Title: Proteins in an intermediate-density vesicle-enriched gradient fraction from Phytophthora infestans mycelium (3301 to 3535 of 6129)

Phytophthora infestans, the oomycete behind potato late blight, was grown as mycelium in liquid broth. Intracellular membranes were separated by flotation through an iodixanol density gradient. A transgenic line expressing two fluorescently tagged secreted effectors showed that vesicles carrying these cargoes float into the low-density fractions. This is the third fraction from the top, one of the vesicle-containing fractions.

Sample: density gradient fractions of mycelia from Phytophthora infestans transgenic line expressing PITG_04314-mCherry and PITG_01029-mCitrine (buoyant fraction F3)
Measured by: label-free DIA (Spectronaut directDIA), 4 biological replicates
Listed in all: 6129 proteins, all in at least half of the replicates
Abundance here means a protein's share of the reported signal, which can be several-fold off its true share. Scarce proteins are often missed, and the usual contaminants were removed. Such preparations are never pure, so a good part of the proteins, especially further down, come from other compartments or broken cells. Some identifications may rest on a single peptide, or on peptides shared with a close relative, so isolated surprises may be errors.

PITG_07053 (conserved hypothetical protein): 8.7 ppm; PITG_14066 (CUG-BP- and ETR-3-like factor, putative): 8.7 ppm; PITG_07529 (conserved hypothetical protein): 8.7 ppm; PITG_09728 (exosome complex exonuclease RRP4): 8.7 ppm; PITG_03796 (conserved hypothetical protein): 8.7 ppm; PITG_16976 (conserved hypothetical protein): 8.7 ppm, detected in 3 of 4; PITG_10895 (conserved hypothetical protein): 8.7 ppm; PITG_01251 (conserved hypothetical protein): 8.6 ppm, detected in 3 of 4; PITG_05633 (conserved hypothetical protein): 8.6 ppm.
PITG_19781 (conserved hypothetical protein): 8.6 ppm; PITG_01353 (UDP-N-acetylglucosamine transferase subunit, putative): 8.6 ppm; PITG_03152 (conserved hypothetical protein): 8.6 ppm, detected in 3 of 4; PITG_06715 (serine/threonine-protein phosphatase PP2A catalytic subunit): 8.6 ppm; PITG_17275 (conserved hypothetical protein): 8.6 ppm; PITG_19876 (conserved hypothetical protein): 8.6 ppm; PITG_08626 (conserved hypothetical protein): 8.6 ppm, detected in 3 of 4; PITG_07823 (DNA topoisomerase 2): 8.6 ppm; PITG_08127 (hypothetical protein): 8.6 ppm.
PITG_13305 (aldose 1-epimerase, putative): 8.6 ppm; PITG_14972 (protein kinase, putative): 8.6 ppm; PITG_03824 (conserved hypothetical protein): 8.6 ppm, detected in 3 of 4; PITG_04610 (dolichyl-diphosphooligosaccharide-protein glycosyltransferase subunit, putative): 8.6 ppm; PITG_11812 (DNA replication licensing factor Mcm2, putative): 8.6 ppm; PITG_05902 (Major Facilitator Superfamily (MFS)): 8.6 ppm; PITG_22343 (conserved hypothetical protein): 8.5 ppm; PITG_05494 (conserved hypothetical protein): 8.5 ppm; PITG_05886 (peptidyl-prolyl cis-trans isomerase ppi1): 8.5 ppm.
PITG_07156 (serine protease family S10, putative): 8.5 ppm, detected in 3 of 4; PITG_15871 (nucleolar protein, putative): 8.5 ppm; PITG_04488 (hypothetical protein): 8.5 ppm; PITG_03646 (vacuolar protein-sorting-associated protein, putative): 8.5 ppm; PITG_13833 (conserved hypothetical protein): 8.5 ppm; PITG_07995 (cyclin-dependent kinase, putative): 8.5 ppm; PITG_10163 (conserved hypothetical protein): 8.5 ppm; PITG_07660 (transmembrane protein, putative): 8.5 ppm; PITG_04680 (phosphoinositol transporter): 8.4 ppm.
PITG_05538 (conserved hypothetical protein): 8.4 ppm; PITG_02796 (myosin-like protein): 8.4 ppm; PITG_02237 (conserved hypothetical protein): 8.4 ppm; PITG_21176 (transportin-like protein): 8.4 ppm; PITG_18538 (3-isopropylmalate dehydratase large subunit, putative): 8.4 ppm; PITG_13164 (metalloprotease family M48X, putative): 8.4 ppm; PITG_17025 (conserved hypothetical protein): 8.4 ppm; PITG_06272 (conserved hypothetical protein): 8.4 ppm; PITG_01941 (conserved hypothetical protein): 8.3 ppm.
PITG_17668 (conserved hypothetical protein): 8.3 ppm, detected in 3 of 4; PITG_13131 (nucleolar complex protein, putative): 8.3 ppm; PITG_14757 (conserved hypothetical protein): 8.3 ppm; PITG_04428 (conserved hypothetical protein): 8.3 ppm; PITG_07434 (isoamyl acetate-hydrolyzing esterase 1): 8.3 ppm; PITG_17097 (conserved hypothetical protein): 8.3 ppm, detected in 3 of 4; PITG_17550 (serine protease family S09A, putative): 8.2 ppm; PITG_19044 (conserved hypothetical protein): 8.2 ppm; PITG_05989 (myb-like DNA-binding protein, putative): 8.2 ppm.
PITG_01553 (HECT ubiquitin ligase, putative): 8.2 ppm; PITG_17137 (conserved hypothetical protein): 8.2 ppm; PITG_16103 (Major Facilitator Superfamily (MFS)): 8.2 ppm; PITG_05326 (Poly(A) polymerase, putative): 8.2 ppm; PITG_20839 (conserved hypothetical protein): 8.2 ppm; PITG_09042 (DEAD/DEAH box RNA helicase, putative): 8.2 ppm; PITG_06011 (3'(2'),5'-bisphosphate nucleotidase, putative): 8.2 ppm; PITG_15294 (histidinol dehydrogenase, putative): 8.1 ppm, detected in 3 of 4; PITG_02001 (conserved hypothetical protein): 8.1 ppm.
PITG_02197 (DNA topoisomerase, putative): 8.1 ppm; PITG_11098 (conserved hypothetical protein): 8.1 ppm; PITG_04670 (conserved hypothetical protein): 8.1 ppm, detected in 3 of 4; PITG_01024 (conserved hypothetical protein): 8.1 ppm; PITG_03408 (conserved hypothetical protein): 8.1 ppm; PITG_22057 (conserved hypothetical protein): 8.1 ppm; PITG_17997 (conserved hypothetical protein): 8.1 ppm; PITG_15787 (conserved hypothetical protein): 8.1 ppm; PITG_04591 (protein kinase): 8.1 ppm.
PITG_17401 (conserved hypothetical protein): 8.1 ppm, detected in 3 of 4; PITG_20307 (conserved hypothetical protein): 8 ppm; PITG_21597 (conserved hypothetical protein): 8 ppm; PITG_08025 (HECT E3 ubiquitin ligase, putative): 8 ppm; PITG_04651 (exportin-like protein): 8 ppm; PITG_16866 (NPP1-like protein): 8 ppm; PITG_09770 (conserved hypothetical protein): 8 ppm; PITG_06178 (conserved hypothetical protein): 8 ppm; PITG_00160 (conserved hypothetical protein): 8 ppm.
PITG_06142 (copine-like protein): 8 ppm; PITG_07847 (conserved hypothetical protein): 8 ppm; PITG_05375 (conserved hypothetical protein): 8 ppm; PITG_12357 (gastricsin, putative): 8 ppm; PITG_19347 (Crinkler (CRN) family protein): 8 ppm; PITG_12489 (protein arginine N-methyltransferase, putative): 8 ppm; PITG_13382 (conserved hypothetical protein): 8 ppm; PITG_15686 (conserved hypothetical protein): 8 ppm; PITG_10039 (conserved hypothetical protein): 8 ppm.
PITG_17145 (conserved hypothetical protein): 7.9 ppm; PITG_03939 (conserved hypothetical protein): 7.9 ppm, detected in 3 of 4; PITG_12291 (pre-mRNA-processing factor 39, putative): 7.9 ppm; PITG_10447 (mitogen-activated protein kinase, putative): 7.9 ppm; PITG_01897 (histone deacetylase, putative): 7.9 ppm; PITG_13397 (protein kinase, putative): 7.9 ppm; PITG_07325 (conserved hypothetical protein): 7.9 ppm; PITG_14658 (conserved hypothetical protein): 7.9 ppm, detected in 3 of 4; PITG_02075 (1-acyl-sn-glycerol-3-phosphate acyltransferase, putative): 7.9 ppm.
PITG_01847 (conserved hypothetical protein): 7.9 ppm; PITG_02456 (conserved hypothetical protein): 7.9 ppm, detected in 3 of 4; PITG_08045 (dimethyladenosine transferase): 7.9 ppm; PITG_04822 (inositol polyphosphate multikinase, putative): 7.8 ppm; PITG_17600 (conserved hypothetical protein): 7.8 ppm; PITG_03401 (chromodomain-helicase-DNA-binding protein, putative): 7.8 ppm; PITG_19735 (conserved hypothetical protein): 7.8 ppm; PITG_06610 (tRNA nucleotidyltransferase, putative): 7.8 ppm; PITG_12305 (rRNA-processing protein FCF1): 7.8 ppm, detected in 3 of 4.
PITG_04690 (pyridine nucleotide-disulphide oxidoreductase, putative): 7.8 ppm; PITG_16645 (conserved hypothetical protein): 7.8 ppm; PITG_03075 (Cullin family protein, putative): 7.8 ppm; PITG_06357 (transmembrane protein, putative): 7.8 ppm; PITG_16899 (conserved hypothetical protein): 7.8 ppm; PITG_17346 (conserved hypothetical protein): 7.8 ppm; PITG_15899 (conserved hypothetical protein): 7.8 ppm, detected in 3 of 4; PITG_03652 (conserved hypothetical protein): 7.8 ppm; PITG_03234 (DEAD/DEAH box RNA helicase, putative): 7.8 ppm.
PITG_01222 (Drug/Metabolite Transporter (DMT) Superfamily): 7.7 ppm; PITG_03028 (pre-mRNA-splicing factor SF2): 7.7 ppm; PITG_11460 (conserved hypothetical protein): 7.7 ppm; PITG_14918 (riboflavin biosynthesis protein ribBA, putative): 7.7 ppm; PITG_05585 (DNA polymerase subunit alpha B, putative): 7.7 ppm; PITG_02805 (DNA mismatch repair protein Msh2, putative): 7.7 ppm, detected in 3 of 4; PITG_19517 (sulfatase-like protein): 7.7 ppm; PITG_03721 (pyruvate, phosphate dikinase, putative): 7.7 ppm; PITG_13239 (Mitochondrial Carrier (MC) Family): 7.7 ppm.
PITG_12678 (ribosome production factor 1, putative): 7.7 ppm, detected in 3 of 4; PITG_09131 (conserved hypothetical protein): 7.7 ppm; PITG_04618 (trimethyllysine dioxygenase, putative): 7.7 ppm; PITG_11886 (ubiquitin family protein, putative): 7.7 ppm, detected in 3 of 4; PITG_10395 (conserved hypothetical protein): 7.7 ppm; PITG_12578 (acyl-CoA desaturase 1): 7.6 ppm; PITG_03901 (serine/threonine protein kinase): 7.6 ppm; PITG_02177 (metalloprotease family M48X, putative): 7.6 ppm; PITG_09705 (SUMO-conjugating enzyme (SCE), putative): 7.6 ppm.
PITG_11164 (conserved hypothetical protein): 7.6 ppm; PITG_11468 (peptide deformylase, putative): 7.6 ppm; PITG_16018 (deoxyribose-phosphate aldolase): 7.6 ppm; PITG_19775 (conserved hypothetical protein): 7.6 ppm; PITG_04283 (conserved hypothetical protein): 7.6 ppm; PITG_21222 (conserved hypothetical protein): 7.6 ppm; PITG_11531 (conserved hypothetical protein): 7.6 ppm; PITG_02252 (conserved hypothetical protein): 7.6 ppm; PITG_00077 (ubiquitin-specific protease, putative): 7.6 ppm.
PITG_01946 (ras family GTPase, putative): 7.5 ppm; PITG_20560 (ubiquitin carboxyl-terminal hydrolase, putative): 7.5 ppm; PITG_05507 (conserved hypothetical protein): 7.5 ppm; PITG_14886 (conserved hypothetical protein): 7.5 ppm; PITG_12810 (conserved hypothetical protein): 7.5 ppm; PITG_00176 (presenilin-like protein): 7.5 ppm; PITG_04682 (protein kinase, putative): 7.5 ppm; PITG_15463 (lamin-like protein): 7.5 ppm; PITG_06328 (Rab8 family GTPase, putative): 7.5 ppm.
PITG_05531 (conserved hypothetical protein): 7.5 ppm; PITG_08497 (carbonic anhydrase, putative): 7.5 ppm; PITG_15745 (adhesin-like protein): 7.5 ppm; PITG_14132 (conserved hypothetical protein): 7.5 ppm; PITG_16014 (conserved hypothetical protein): 7.4 ppm; PITG_01242 (condensin complex subunit 2, putative): 7.4 ppm; PITG_13999 (protein phosphatase 1 regulatory subunit, putative): 7.4 ppm; PITG_07390 (conserved hypothetical protein): 7.4 ppm; PITG_06758 (conserved hypothetical protein): 7.4 ppm.
PITG_01282 (conserved hypothetical protein): 7.4 ppm; PITG_17782 (iron-sulfur cluster assembly protein, putative): 7.4 ppm; PITG_02384 (conserved hypothetical protein): 7.4 ppm; PITG_15142 (secreted RxLR effector peptide protein, putative): 7.3 ppm; PITG_03364 (RNA polymerase II-associated factor 1): 7.3 ppm, detected in 3 of 4; PITG_23159 (HECT E3 ubiquitin ligase, putative): 7.3 ppm; PITG_04683 (bifunctional folD protein): 7.3 ppm; PITG_01369 (protease inhibitor Epi2): 7.3 ppm; PITG_01237 (conserved hypothetical protein): 7.3 ppm.
PITG_00466 (conserved hypothetical protein): 7.3 ppm; PITG_06173 (conserved hypothetical protein): 7.3 ppm; PITG_06739 (conserved hypothetical protein): 7.2 ppm; PITG_02973 (delta-1-pyrroline-5-carboxylate synthetase, putative): 7.2 ppm; PITG_19122 (conserved hypothetical protein): 7.2 ppm; PITG_06912 (Amino Acid/Auxin Permease (AAAP) Family): 7.2 ppm; PITG_11855 (C2 domain-containing protein, putative): 7.2 ppm; PITG_22687 (HECT E3 ubiquitin ligase, putative): 7.2 ppm; PITG_10850 (hormone-sensitive lipase, putative): 7.2 ppm.
PITG_10302 (Sulfate Permease (SulP) Family): 7.2 ppm; PITG_07589 (conserved hypothetical protein): 7.2 ppm; PITG_08084 (conserved hypothetical protein): 7.2 ppm, detected in 3 of 4; PITG_16012 (conserved hypothetical protein): 7.2 ppm; PITG_02981 (conserved hypothetical protein): 7.2 ppm; PITG_18105 (putative GPI mannosyltransferase): 7.2 ppm; PITG_14766 (conserved hypothetical protein): 7.1 ppm; PITG_12827 (sporulation induced hypothetical protein): 7.1 ppm; PITG_04845 (conserved hypothetical protein): 7.1 ppm.
PITG_04545 (conserved hypothetical protein): 7.1 ppm; PITG_08441 (conserved hypothetical protein): 7.1 ppm; PITG_16226 (conserved hypothetical protein): 7.1 ppm; PITG_01621 (conserved oligomeric Golgi complex subunit 5, putative): 7.1 ppm, detected in 3 of 4; PITG_04391 (conserved hypothetical protein): 7.1 ppm; PITG_00320 (conserved hypothetical protein): 7.1 ppm; PITG_01976 (DNA repair protein, putative): 7 ppm; PITG_00744 (conserved hypothetical protein): 7 ppm; PITG_06025 (conserved hypothetical protein): 7 ppm.
PITG_10316 (RNA exonuclease 4): 7 ppm; PITG_05955 (serine protease family S09X, putative): 7 ppm; PITG_07999 (alpha-tubulin, putative): 7 ppm; PITG_19064 (pre-mRNA-splicing factor ISY1): 7 ppm; PITG_06864 (cytosolic endo-beta-N-acetylglucosaminidase, putative): 7 ppm; PITG_07032 (conserved hypothetical protein): 7 ppm; PITG_11887 (conserved hypothetical protein): 7 ppm, detected in 3 of 4; PITG_17779 (conserved hypothetical protein): 7 ppm; PITG_08470 (diacylglycerol acyltransferase, putative): 7 ppm.
PITG_20330 (trafficking protein particle complex subunit 10, putative): 7 ppm, detected in 3 of 4; PITG_15831 (5-formyltetrahydrofolate cyclo-ligase, putative): 7 ppm; PITG_16695 (N-acetyltransferase 5): 7 ppm; PITG_06202 (conserved hypothetical protein): 7 ppm; PITG_05260 (pre-mRNA-splicing factor ATP-dependent RNA helicase PRP16): 7 ppm; PITG_12565 (conserved hypothetical protein): 7 ppm, detected in 3 of 4; PITG_12912 (phosphatidylinositol transfer protein beta isoform): 6.9 ppm; PITG_06659 (conserved hypothetical protein): 6.9 ppm; PITG_04505 (transmembrane protein, putative): 6.9 ppm.
PITG_11000 (ATP-dependent RNA helicase, putative): 6.9 ppm; PITG_07833 (hypothetical protein): 6.9 ppm; PITG_03415 (cysteine protease family C01A, putative): 6.9 ppm; PITG_08698 (Rab9 effector protein, putative): 6.9 ppm, detected in 3 of 4; PITG_17942 (ubiquitin activating enzyme, E1 family, putative): 6.9 ppm; PITG_01298 (conserved hypothetical protein): 6.9 ppm; PITG_01033 (Cation Diffusion Facilitator (CDF) Family): 6.9 ppm; PITG_03505 (conserved hypothetical protein): 6.9 ppm, detected in 3 of 4; PITG_02193 (conserved hypothetical protein): 6.9 ppm.
PITG_01526 (dual specificity mitogen-activated protein kinase kinase, putative): 6.9 ppm; PITG_16806 (conserved hypothetical protein): 6.9 ppm; PITG_12852 (conserved hypothetical protein): 6.9 ppm; PITG_04991 (conserved hypothetical protein): 6.9 ppm; PITG_08718 (conserved hypothetical protein): 6.9 ppm; PITG_12495 (hydroxymethylglutaryl-CoA synthase): 6.8 ppm; PITG_15071 (conserved hypothetical protein): 6.8 ppm; PITG_09139 (conserved hypothetical protein): 6.8 ppm; PITG_11466 (tubby-like protein): 6.8 ppm.
PITG_02591 (conserved hypothetical protein): 6.8 ppm.